FTN_0346 (OmpA family protein), Francisella tularensis [A0Q4T7]

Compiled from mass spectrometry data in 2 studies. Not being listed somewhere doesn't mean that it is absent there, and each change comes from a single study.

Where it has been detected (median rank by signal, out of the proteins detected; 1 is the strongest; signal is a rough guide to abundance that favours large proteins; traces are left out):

* cultured cells; rank 170 of 1300 (1 study)

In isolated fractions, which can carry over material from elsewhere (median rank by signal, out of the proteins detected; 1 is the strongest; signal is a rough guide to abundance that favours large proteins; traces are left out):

* cultured cells, membranes; rank 120 of 1100 (1 study)

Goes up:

* membrane-enriched fraction of Francisella tularensis subsp. novicida U112 cultures | lpxD1 null mutant vs wild type, both at 18 °C | 2.3-fold (n=3)
* membrane-enriched fraction of Francisella tularensis subsp. novicida U112 cultures | lpxD1 null mutant vs wild type, both at 21 °C | 2.4-fold (n=3)
* membrane-enriched fraction of Francisella tularensis subsp. novicida U112 cultures | lpxD1 null mutant vs wild type, both at 25 °C | 2.4-fold (n=3)